**inx-9 (Innexin), Caenorhabditis elegans**

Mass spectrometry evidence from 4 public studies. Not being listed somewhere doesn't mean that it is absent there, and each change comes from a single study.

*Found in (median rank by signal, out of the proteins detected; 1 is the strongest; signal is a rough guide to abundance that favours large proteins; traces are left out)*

- gonad: #1700 of 2700 (1 study)
- whole animal: #3700 of 6000 (1 study)

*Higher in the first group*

- whole adult C. elegans worms | day 15 vs day 1 of adulthood, wild type | 2-fold (n=4)
- whole adult Caenorhabditis elegans worms fed E. coli HT115 | adult day 12 vs adult day 2, both control RNAi | 3.2-fold (n=5)

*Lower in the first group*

- whole Caenorhabditis elegans worms | ufd-3 mutant vs wild type | 1.7-fold (n=3)

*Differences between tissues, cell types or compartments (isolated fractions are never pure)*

- Caenorhabditis elegans | gonad vs intestine, tissue pooled from five worms | quantified only in gonad, 5 worms (n=4)